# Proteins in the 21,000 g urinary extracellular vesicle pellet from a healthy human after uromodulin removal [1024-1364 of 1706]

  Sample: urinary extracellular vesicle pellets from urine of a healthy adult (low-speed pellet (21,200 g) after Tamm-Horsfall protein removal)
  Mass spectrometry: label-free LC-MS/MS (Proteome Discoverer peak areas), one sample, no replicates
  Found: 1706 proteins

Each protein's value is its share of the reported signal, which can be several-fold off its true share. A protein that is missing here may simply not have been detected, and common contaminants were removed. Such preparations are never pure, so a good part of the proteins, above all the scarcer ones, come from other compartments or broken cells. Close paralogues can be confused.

Rank	Gene	Description	Amount (ppm)	Known location
1024	CTDSP1	Carboxy-terminal domain RNA polymerase II polypeptide A small phosphatase 1	97	nucleus
1025	SNX12	Sorting nexin-12	96	membrane
1026	ARHGEF10L	Rho guanine nucleotide exchange factor 10-like protein	96	
1027	KLC2	Kinesin light chain 2	96	cytoplasm and cytoskeleton
1028	CSPP1	Centrosome and spindle pole-associated protein 1	96	cytoplasm and cytoskeleton
1029	FGB	Fibrinogen beta chain	96	secreted
1030	AAMDC	Mth938 domain-containing protein	95	cytoplasm
1031	RPS6KA3	Ribosomal protein S6 kinase alpha-3	95	nucleus and cytoplasm
1032	SLC44A4	Choline transporter-like protein 4	94	membrane and apical cell membrane
1033	CTSZ	Cathepsin Z	94	lysosome
1034	AP1M2	AP-1 complex subunit mu-2	94	Golgi and cytoplasmic vesicle
1035	RHEB	GTP-binding protein Rheb	94	endomembrane system and lysosome
1036	COPA	Coatomer subunit alpha	94	cytoplasm and Golgi
1037	CCM2	Cerebral cavernous malformations 2 protein	94	
1038	RPL11	60S ribosomal protein L11	94	
1039	PSMD14	26S proteasome non-ATPase regulatory subunit 14	93	
1040	EEF1B2	Elongation factor 1-beta	93	
1041	RPS3	Small ribosomal subunit protein uS3	93	cytoplasm and nucleus
1042	CLEC3B	Tetranectin	93	
1043	EIF3D	Eukaryotic translation initiation factor 3 subunit D	93	
1044	SLC22A8	Organic anion transporter 3	93	basolateral cell membrane
1045	GCA	Grancalcin	93	
1046	SLC22A6	Solute carrier family 22 member 6	92	basolateral cell membrane and basal cell membrane
1047	HEXB	Beta-hexosaminidase subunit beta	92	lysosome and cytoplasmic vesicle
1048	PAK2	Serine/threonine-protein kinase PAK 2	92	cytoplasm and nucleus
1049	COPB2	Coatomer subunit beta'	92	cytoplasm and cytosol
1050	CDH1	Cadherin-1	92	cell junction and adherens junction
1051	PMVK	Phosphomevalonate kinase	92	cytoplasm and cytosol
1052	LMAN1	Protein ERGIC-53	92	endoplasmic reticulum and Golgi
1053	PAH	Phenylalanine-4-hydroxylase	92	
1054	UBE2M	NEDD8-conjugating enzyme Ubc12	92	
1055	LPP	Lipoma-preferred partner	92	
1056	CAMK1	Calcium/calmodulin-dependent protein kinase type 1	91	cytoplasm and nucleus
1057	PITPNB	Phosphatidylinositol transfer protein beta isoform	91	
1058	CR1	Complement receptor type 1	91	membrane
1059	EXOC5	Exocyst complex component 5	91	
1060	CLTRN	Collectrin	91	cell membrane
1061	EXOC4	Exocyst complex component 4	90	midbody and midbody ring
1062	PSMD10	26S proteasome non-ATPase regulatory subunit 10	90	
1063	EIF2S1	Eukaryotic translation initiation factor 2 subunit 1	90	cytoplasm and stress granule
1064	SERPINC1	Antithrombin-III	90	secreted and extracellular space
1065	GP2	Pancreatic secretory granule membrane major glycoprotein GP2	90	zymogen granule membrane and secreted
1066	GSPT2	Eukaryotic peptide chain release factor GTP-binding subunit ERF3B	90	cytoplasm
1067	ABHD17B	Alpha/beta hydrolase domain-containing protein 17B	90	cell membrane and recycling endosome membrane
1068	AP2A2	AP-2 complex subunit alpha-2	89	cell membrane and membrane
1069	NUDT10	Diphosphoinositol polyphosphate phosphohydrolase 3-alpha	89	cytoplasm
1070	RBBP9	Serine hydrolase RBBP9	89	
1071	STX7	Syntaxin-7	89	early endosome membrane
1072	TP53I3	Quinone oxidoreductase PIG3	89	
1073	BST1	ADP-ribosyl cyclase/cyclic ADP-ribose hydrolase 2	89	cell membrane
1074	RABL6	Rab-like protein 6	89	
1075	CRIM1	Cysteine-rich motor neuron 1 protein	89	secreted and cell membrane
1076	NUDT4	Diphosphoinositol polyphosphate phosphohydrolase 2	89	cytoplasm
1077	HSPH1	Heat shock protein 105 kDa	88	cytoplasm
1078	ITIH4	Inter-alpha-trypsin inhibitor heavy chain H4	88	secreted
1079	IAH1	Isoamyl acetate-hydrolyzing esterase 1 homolog	88	
1080	PRPSAP2	Phosphoribosyl pyrophosphate synthase-associated protein 2	88	
1081	APPL1	DCC-interacting protein 13-alpha	88	early endosome membrane and nucleus
1082	NT5E	5'-nucleotidase	88	cell membrane
1083	SLC5A10	Sodium/mannose cotransporter SLC5A10	88	apical cell membrane
1084	DCTN2	Dynactin subunit 2	87	cytoplasm and cytoskeleton
1085	RPS15A	40S ribosomal protein S15a	87	
1086	PSMD3	26S proteasome non-ATPase regulatory subunit 3	87	
1087	SNX5	Sorting nexin-5	87	endosome and early endosome
1088	SLC5A2	Sodium/glucose cotransporter 2	87	apical cell membrane
1089	SLC36A1	Proton-coupled amino acid transporter 1	87	
1090	RPS13	40S ribosomal protein S13	86	
1091	PRKCZ	Protein kinase C zeta type	86	cytoplasm and endosome
1092	GAMT	Guanidinoacetate N-methyltransferase	86	
1093	NUDT2	Bis(5'-nucleosyl)-tetraphosphatase [asymmetrical]	86	
1094	SNX9	Sorting nexin-9	86	cytoplasmic vesicle membrane and cell membrane
1095	SNX6	Sorting nexin-6	86	early endosome and early endosome membrane
1096	COPG1	Coatomer subunit gamma-1	85	cytoplasm and Golgi
1097	ECHS1	Enoyl-CoA hydratase, mitochondrial	85	mitochondrion
1098	RPS4X	Small ribosomal subunit protein eS4, X isoform	85	cytoplasm and nucleus
1099	HPD	4-hydroxyphenylpyruvate dioxygenase	85	cytoplasm and endoplasmic reticulum
1100	RAB11FIP1	Rab11 family-interacting protein 1	85	recycling endosome and cytoplasmic vesicle
1101	RTCB	RNA-splicing ligase RtcB homolog	84	nucleus and cytoplasm
1102	RPS16	40S ribosomal protein S16	84	
1103	BTD	Biotinidase	84	secreted and extracellular space
1104	PSMC1	26S proteasome regulatory subunit 4	84	cytoplasm and nucleus
1105	HDHD2	Haloacid dehalogenase-like hydrolase domain-containing protein 2	84	
1106	S100A16	Protein S100-A16	84	nucleus and nucleolus
1107	MRI1	Methylthioribose-1-phosphate isomerase	83	nucleus and cytoplasm
1108	SLC23A1	Solute carrier family 23 member 1	83	cell membrane
1109	KLC4	Kinesin light chain 4	83	cytoplasm and cytoskeleton
1110	ENPP3	Ectonucleotide pyrophosphatase/phosphodiesterase family member 3	83	cell membrane and apical cell membrane
1111	C9	Complement component C9	83	secreted and target cell membrane
1112	NID1	Nidogen-1	83	secreted and extracellular space
1113	FGG	Fibrinogen gamma chain	83	
1114	SNF8	Vacuolar-sorting protein SNF8	83	cytoplasm and endosome membrane
1115	ARRB1	Beta-arrestin-1	83	cytoplasm and nucleus
1116	FNBP1L	Formin-binding protein 1-like	83	cytoplasm and cytoskeleton
1117	TTYH3	Protein tweety homolog 3	83	cell membrane
1118	UMPS	Uridine 5'-monophosphate synthase	83	
1119	HLA-B	HLA class I histocompatibility antigen, B alpha chain	82	cell membrane and endoplasmic reticulum
1120	MYO5A	Unconventional myosin-Va	82	
1121	RPL22	60S ribosomal protein L22	82	
1122	ELOC	Elongin-C	82	
1123	ACSL4	Long-chain-fatty-acid--CoA ligase 4	82	mitochondrion and peroxisome
1124	SYT1	Synaptotagmin I, isoform CRA_b	82	
1125	PRKAG1	5'-AMP-activated protein kinase subunit gamma-1	81	
1126	ITGB1	Integrin beta-1	81	cell membrane and cell projection
1127	ANO7	Anoctamin-7	81	cell membrane and cell junction
1128	NOL3	Nucleolar protein 3	81	
1129	STAM	Signal transducing adapter molecule 1	81	cytoplasm and early endosome membrane
1130	H3-7	Histone H3-7	81	nucleus and chromosome
1131	TOMM40	Mitochondrial import receptor subunit TOM40 homolog	81	mitochondrion
1132	PPME1	Protein phosphatase methylesterase 1	81	
1133	FUCA1	Tissue alpha-L-fucosidase	80	lysosome
1134	RAB11FIP5	Rab11 family-interacting protein 5	80	cytoplasm and recycling endosome membrane
1135	P2RX4	P2X purinoceptor 4	80	
1136	COPS3	COP9 signalosome complex subunit 3	80	cytoplasm and nucleus
1137	TGFBR3	Transforming growth factor beta receptor type 3	80	cell membrane and secreted
1138	HS1BP3	HCLS1-binding protein 3	80	
1139	SLC22A2	Solute carrier family 22 member 2	79	basolateral cell membrane and basal cell membrane
1140	MAPK13	Mitogen-activated protein kinase 13	79	
1141	MYO5B	Unconventional myosin-Vb	79	cytoplasm
1142	ITGAV	Integrin alpha-V	79	cell membrane and cell junction
1143	UAP1L1	UDP-N-acetylhexosamine pyrophosphorylase-like protein 1	79	
1144	MINDY1	Ubiquitin carboxyl-terminal hydrolase MINDY-1	79	
1145	NPR3	Atrial natriuretic peptide receptor 3	78	cell membrane
1146	NHLRC2	NHL repeat-containing protein 2	78	cytoplasm and cytosol
1147	PSMD8	26S proteasome non-ATPase regulatory subunit 8	77	
1148	PRKCE	Protein kinase C epsilon type	77	cytoplasm and cytoskeleton
1149	AP2A1	AP-2 complex subunit alpha-1	77	cell membrane and membrane
1150	IGHM	Immunoglobulin heavy constant mu	77	secreted and cell membrane
1151	ASRGL1	Isoaspartyl peptidase/L-asparaginase	77	cytoplasm
1152	PSMD5	26S proteasome non-ATPase regulatory subunit 5	77	
1153	KLC1	Kinesin light chain 1	77	
1154	TIMP1	Metalloproteinase inhibitor 1	77	
1155	PPM1H	Protein phosphatase 1H	77	nucleus and cytoplasm
1156	STAT1	Signal transducer and activator of transcription	77	
1157	EFR3A	Protein EFR3 homolog A	76	cell membrane and cytoplasm
1158	PBDC1	Protein PBDC1	76	
1159	CD55	Complement decay-accelerating factor	76	
1160	PACSIN3	Protein kinase C and casein kinase substrate in neurons protein 3	76	cytoplasm and cell membrane
1161	CEP104	Centrosomal protein of 104 kDa	76	cell projection and cilium
1162	MAOB	Amine oxidase [flavin-containing] B	76	mitochondrion
1163	GYS1	Glycogen [starch] synthase, muscle	75	
1164	SCFD1	Sec1 family domain-containing protein 1	75	cytoplasm and endoplasmic reticulum
1165	UAP1	UDP-N-acetylhexosamine pyrophosphorylase	75	cytoplasm and cytosol
1166	IMPA1	Inositol monophosphatase 1	75	cytoplasm
1167	ALPL	Alkaline phosphatase, tissue-nonspecific isozyme	75	cell membrane and extracellular vesicle membrane
1168	RPS7	Small ribosomal subunit protein eS7	75	cytoplasm and cytoskeleton
1169	NCKAP1	Nck-associated protein 1	75	cell membrane and cell projection
1170	PLIN3	Perilipin-3	74	lipid droplet and endosome membrane
1171	ARAF	Serine/threonine-protein kinase A-Raf	74	
1172	BRAF	Serine/threonine-protein kinase B-raf	74	nucleus and cytoplasm
1173	DCTN1	Dynactin subunit 1	74	
1174	NUBP2	Cytosolic Fe-S cluster assembly factor NUBP2	74	nucleus and cytoplasm
1175	BZW1	eIF5-mimic protein 2	74	
1176	RPL15	Ribosomal protein L15	74	
1177	RPL3	Large ribosomal subunit protein uL3	74	nucleus and nucleolus
1178	ECHDC1	Ethylmalonyl-CoA decarboxylase	74	
1179	STXBP4	Syntaxin-binding protein 4	74	cytoplasm
1180	EPHX1	Epoxide hydrolase 1	74	microsome membrane and endoplasmic reticulum
1181	CANX	Calnexin	73	endoplasmic reticulum and mitochondrion
1182	SARS1	Serine--tRNA ligase, cytoplasmic	73	cytoplasm and nucleus
1183	LXN	Latexin	73	cytoplasm
1184	RPS8	40S ribosomal protein S8	73	
1185	CYBRD1	Plasma membrane ascorbate-dependent reductase CYBRD1	73	cell membrane and apical cell membrane
1186	DDX3X	ATP-dependent RNA helicase DDX3X	73	
1187	CRK	Adapter molecule crk	73	cytoplasm and cell membrane
1188	CPNE1	Copine-1	73	
1189	RHPN2	Rhophilin-2	73	cytoplasm and perinuclear region
1190	RPS2	40S ribosomal protein S2	73	
1191	IFT27	Intraflagellar transport protein 27 homolog	72	cell projection and cilium
1192	HARS1	Histidyl-tRNA synthetase 1	72	
1193	PSMC5	26S proteasome regulatory subunit 8	72	cytoplasm and nucleus
1194	RILPL2	RILP-like protein 2	72	cytoplasm and cytosol
1195	ENOSF1	Mitochondrial enolase superfamily member 1	72	mitochondrion
1196	SUGT1	Protein SGT1 homolog	72	cytoplasm and nucleus
1197	ELOB	Elongin-B	72	
1198	COL18A1	Collagen alpha-1(XVIII) chain	72	secreted and extracellular space
1199	ARHGEF16	Rho guanine nucleotide exchange factor 16	72	cytoplasm
1200	ACAT1	Acetyl-CoA acetyltransferase, mitochondrial	71	mitochondrion
1201	RACK1	Small ribosomal subunit protein RACK1	71	cell membrane and cytoplasm
1202	NACA	Nascent polypeptide-associated complex subunit alpha	71	
1203	AGL	Glycogen debranching enzyme	71	cytoplasm
1204	ACSM2B	Acyl-coenzyme A synthetase ACSM2B, mitochondrial	71	mitochondrion
1205	RPS11	Small ribosomal subunit protein uS17	71	cytoplasm and nucleus
1206	STX2	Syntaxin-2	71	membrane
1207	CEACAM1	Cell adhesion molecule CEACAM1	70	cell membrane and lateral cell membrane
1208	WBP2	WW domain-binding protein 2	70	
1209	CYP4A11	Cytochrome P450 4A11	70	
1210	GLUD1	Glutamate dehydrogenase 1, mitochondrial	70	mitochondrion and endoplasmic reticulum
1211	SULT1A1	Sulfotransferase	70	
1212	F3	Tissue factor	70	membrane and secreted
1213	HTATIP2	Oxidoreductase HTATIP2	69	
1214	PSMD4	26S proteasome non-ATPase regulatory subunit 4	69	
1215	PPIB	Peptidyl-prolyl cis-trans isomerase B	69	virion and endoplasmic reticulum
1216	ETF1	Eukaryotic peptide chain release factor subunit 1	69	cytoplasm
1217	RPS9	Small ribosomal subunit protein uS4	69	cytoplasm and nucleus
1218	LRRC47	Leucine-rich repeat-containing protein 47	69	
1219	GATM	Glycine amidinotransferase, mitochondrial	69	mitochondrion and cytoplasm
1220	DUSP3	Dual specificity protein phosphatase 3	68	nucleus and cytoplasm
1221	GARS1	Glycine--tRNA ligase	68	cytoplasm and cell projection
1222	IGFALS	Insulin-like growth factor-binding protein complex acid labile subunit	68	secreted and extracellular space
1223	CSNK2B	Casein kinase II subunit beta	68	nucleus
1224	STX12	Syntaxin-12	68	endosome membrane and Golgi
1225	PPIL3	Peptidyl-prolyl cis-trans isomerase	68	
1226	MAPRE1	Microtubule-associated protein RP/EB family member 1	68	cytoplasm and cytoskeleton
1227	UNC13B	Protein unc-13 homolog B	68	cytoplasm and membrane
1228	RPL28	60S ribosomal protein L28	68	
1229	RPS12	Small ribosomal subunit protein eS12	67	cytoplasm and nucleus
1230	ADI1	Acireductone dioxygenase	67	cytoplasm and nucleus
1231	PRUNE2	Protein prune homolog 2	67	
1232	IL1RN	Interleukin-1 receptor antagonist protein	67	secreted and cytoplasm
1233	ASNA1		66	
1234	MIOX	Inositol oxygenase	66	
1235	ASMTL	Probable bifunctional dTTP/UTP pyrophosphatase/methyltransferase protein	66	
1236	MAPK3	Mitogen-activated protein kinase 3	66	cytoplasm and nucleus
1237	CZIB	CXXC motif containing zinc binding protein	65	
1238	LHPP	Phospholysine phosphohistidine inorganic pyrophosphate phosphatase	65	cytoplasm and nucleus
1239	STRADB	STE20-related kinase adapter protein beta	65	nucleus and cytoplasm
1240	ACAA2	3-ketoacyl-CoA thiolase, mitochondrial	65	
1241	CSNK2A1	Casein kinase II subunit alpha	65	
1242	RAP1GAP	Rap1 GTPase-activating protein 1	65	Golgi
1243	EIF4E	Eukaryotic translation initiation factor 4E	65	cytoplasm and p-body
1244	IMPDH2	Inosine-5'-monophosphate dehydrogenase 2	65	
1245	ITFG1	T-cell immunomodulatory protein	65	secreted and membrane
1246	CSDE1	Cold shock domain-containing protein E1	65	
1247	IGKV3-15	Immunoglobulin kappa variable 3-15	65	secreted and cell membrane
1248	RPS3A	40S ribosomal protein S3a	64	
1249	DDX1	ATP-dependent RNA helicase DDX1	64	
1250	AK4	Adenylate kinase 4, mitochondrial	64	
1251	FOLR1	Folate receptor alpha	64	cell membrane and apical cell membrane
1252	DDB1	DNA damage-binding protein 1	64	cytoplasm and nucleus
1253	PSMD1	26S proteasome non-ATPase regulatory subunit 1	64	
1254	MAPK10	Mitogen-activated protein kinase 10	64	
1255	EFHD1	EF-hand domain-containing protein D1	63	mitochondrion
1256	PAK4	Serine/threonine-protein kinase PAK 4	63	cytoplasm
1257	UBL3	Ubiquitin-like protein 3	63	cell membrane
1258	NPNT	Nephronectin	63	
1259	MAPK14	Mitogen-activated protein kinase 14	63	
1260	SLC15A2	Solute carrier family 15 member 2	63	apical cell membrane and cytoplasmic vesicle
1261	CTDSPL	CTD small phosphatase-like protein	63	nucleus
1262	CPQ	Carboxypeptidase Q	63	endoplasmic reticulum and Golgi
1263	ARCN1	Coatomer subunit delta	63	cytoplasm and Golgi
1264	COPE	Coatomer subunit epsilon	63	cytoplasm and Golgi
1265	CC2D1B	Coiled-coil and C2 domain-containing protein 1B	63	
1266	MUC13	Mucin-13	62	cell membrane and apical cell membrane
1267	ATP8B1	Phospholipid-transporting ATPase IC	62	cell membrane and apical cell membrane
1268	SLC9A3	Sodium/hydrogen exchanger 3	62	apical cell membrane and cell membrane
1269	ZMPSTE24	CAAX prenyl protease 1 homolog	62	endoplasmic reticulum and nucleus
1270	EEF1D	Elongation factor 1-delta	62	
1271	PRCP	Lysosomal Pro-X carboxypeptidase	62	lysosome
1272	GSDMD	Gasdermin-D	62	cytoplasm and cytosol
1273	PA2G4	Proliferation-associated protein 2G4	61	cytoplasm and nucleus
1274	RPS18	Small ribosomal subunit protein uS13	61	cytoplasm
1275	SLC27A2	Long-chain fatty acid transport protein 2	61	endoplasmic reticulum and peroxisome
1276	UBA5	Ubiquitin-like modifier-activating enzyme 5	61	
1277	PRKAA1	5'-AMP-activated protein kinase catalytic subunit alpha-1	61	cytoplasm and nucleus
1278	PTPN11	Tyrosine-protein phosphatase non-receptor type 11	61	cytoplasm and nucleus
1279	UBTD2	Ubiquitin domain-containing protein 2	61	cytoplasm
1280	UBTD1	Ubiquitin domain-containing protein 1	61	
1281	CHMP4C	Charged multivesicular body protein 4c	61	cytoplasm and cytosol
1282	C4B	Complement C4-B	61	secreted and synapse
1283	TMC4	Transmembrane channel-like protein 4	61	
1284	PRKAR1A	cAMP-dependent protein kinase type I-alpha regulatory subunit	61	cell membrane
1285	MGST1	Microsomal glutathione S-transferase 1	61	
1286	SLCO4C1	Solute carrier organic anion transporter family member 4C1	60	basolateral cell membrane
1287	EIF1	Eukaryotic translation initiation factor 1	60	cytoplasm
1288	RPL10	60S ribosomal protein L10	60	
1289	PPP3CA	Protein phosphatase 3 catalytic subunit alpha	60	cytoplasm and cell membrane
1290	SBDS	Ribosome maturation protein SBDS	60	
1291	IDI1	Isopentenyl-diphosphate Delta-isomerase 1	60	peroxisome
1292	APOC2	APOC2 protein	60	
1293	SLPI	Antileukoproteinase	59	secreted
1294	PPM1A	Protein phosphatase 1A	59	nucleus and cytoplasm
1295	DNAJB2	DnaJ homolog subfamily B member 2	59	
1296	RAB6D	Ras-related protein Rab-6D	59	
1297	PLCG2	1-phosphatidylinositol 4,5-bisphosphate phosphodiesterase gamma	59	
1298	MPDZ	Multiple PDZ domain protein	59	cell membrane and apical cell membrane
1299	COPS6	COP9 signalosome complex subunit 6	59	
1300	PDIA6	Protein disulfide-isomerase A6	59	endoplasmic reticulum and cell membrane
1301	UBA6	Ubiquitin-like modifier-activating enzyme 6	59	
1302	OPLAH	5-oxoprolinase	59	cytoplasm and cytosol
1303	GGT6	Glutathione hydrolase 6	58	
1304	STRAP	Serine-threonine kinase receptor-associated protein	58	cytoplasm and nucleus
1305	ADSS2	Adenylosuccinate synthetase isozyme 2	58	cytoplasm and mitochondrion
1306	AOC1	Diamine oxidase [copper-containing]	58	secreted and extracellular space
1307	ALDH3A2	Aldehyde dehydrogenase family 3 member A2	58	
1308	CDC37	Hsp90 co-chaperone Cdc37	58	cytoplasm
1309	GLRX3	Glutaredoxin-3	58	cytoplasm and cytosol
1310	COPB1	Coatomer subunit beta	58	cytoplasm and Golgi
1311	FNTA	Protein farnesyltransferase/geranylgeranyltransferase type-1 subunit alpha	58	
1312	SDC4	Syndecan-4	58	membrane and secreted
1313	EVPL	Envoplakin	58	cell junction and desmosome
1314	HDLBP	High density lipoprotein binding protein (Vigilin), isoform CRA_a	58	
1315	GALT	Galactose-1-phosphate uridylyltransferase	57	
1316	BACE2	Beta-secretase 2	57	cell membrane and Golgi
1317	PRKAB1	5'-AMP-activated protein kinase subunit beta-1	57	
1318	AKT1	RAC-alpha serine/threonine-protein kinase	57	cytoplasm and nucleus
1319	SEC31A	Protein transport protein Sec31A	57	cytoplasm and cytoplasmic vesicle
1320	CDC42BPB	Serine/threonine-protein kinase MRCK beta	57	cytoplasm and cell membrane
1321	CYRIB	CYFIP-related Rac1 interactor B	57	membrane and mitochondrion
1322	F11	Coagulation factor XI	57	secreted
1323	SCAMP2	Secretory carrier-associated membrane protein 2	57	Golgi and recycling endosome membrane
1324	PFKP	ATP-dependent 6-phosphofructokinase, platelet type	56	cytoplasm
1325	RPL10A	Large ribosomal subunit protein uL1	56	cytoplasm
1326	EIF2S3	Eukaryotic translation initiation factor 2 subunit 3	56	cytoplasm and cytosol
1327	PLPBP	Pyridoxal phosphate homeostasis protein	56	
1328	DSP	Desmoplakin	56	cell junction and desmosome
1329	SDSL	Serine dehydratase-like	56	
1330	ADAM10	Disintegrin and metalloproteinase domain-containing protein 10	55	cell membrane and Golgi
1331	RPLP0	60S acidic ribosomal protein P0	55	
1332	FKBP3	Peptidyl-prolyl cis-trans isomerase FKBP3	55	nucleus
1333	ADK	Adenosine kinase	55	
1334	RAB9A	Ras-related protein Rab-9A	55	cell membrane and endoplasmic reticulum
1335	SERPINF2	Alpha-2-antiplasmin	55	secreted
1336	NUDC	Nuclear migration protein nudC	55	cytoplasm and cytoskeleton
1337	TMEM30A	Cell cycle control protein 50A	54	membrane and cell membrane
1338	UBE2K	Ubiquitin-conjugating enzyme E2 K	54	cytoplasm
1339	AP1G1	AP-1 complex subunit gamma-1	54	Golgi and cytoplasmic vesicle
1340	VPS26A	Vacuolar protein sorting-associated protein 26A	54	
1341	COPS5	COP9 signalosome complex subunit 5	54	cytoplasm and cytosol
1342	NAT1	Arylamine N-acetyltransferase 1	54	cytoplasm
1343	ORM1	Alpha-1-acid glycoprotein 1	54	secreted
1344	PPL	Periplakin	53	
1345	RPE	Ribulose-phosphate 3-epimerase	53	
1346	THAP4	Peroxynitrite isomerase THAP4	53	cytoplasm and nucleus
1347	TMED10	Transmembrane emp24 domain-containing protein 10	53	endoplasmic reticulum and Golgi
1348	KIF21A	Kinesin-like protein KIF21A	53	
1349	DNAJB1	DnaJ homolog subfamily B member 1	53	cytoplasm and nucleus
1350	SND1	Staphylococcal nuclease domain-containing protein 1	52	cytoplasm and nucleus
1351	RPS23	40S ribosomal protein S23	52	
1352	H2BC12	Histone H2B type 1-K	52	nucleus and chromosome
1353	ADAMTS1	A disintegrin and metalloproteinase with thrombospondin motifs 1	52	secreted and extracellular space
1354	DDI2	Protein DDI1 homolog 2	52	
1355	ITGA3	Integrin alpha-3	52	cell membrane and cell projection
1356	RPL6	Large ribosomal subunit protein eL6	52	cytoplasm and cytosol
1357	RAB22A	Ras-related protein Rab-22A	52	endosome membrane and cell membrane
1358	TXNDC16	Thioredoxin domain-containing protein 16	51	secreted and endoplasmic reticulum
1359	NF1	Neurofibromin	51	nucleus and nucleolus
1360	AGR2	Anterior gradient protein 2 homolog	51	secreted and endoplasmic reticulum
1361	PLA2G7	Platelet-activating factor acetylhydrolase	51	secreted and extracellular space
1362	RPS19	40S ribosomal protein S19	51	
1363	FAM177A1	Protein FAM177A1	51	
1364	SPTAN1	Spectrin alpha chain, non-erythrocytic 1	51	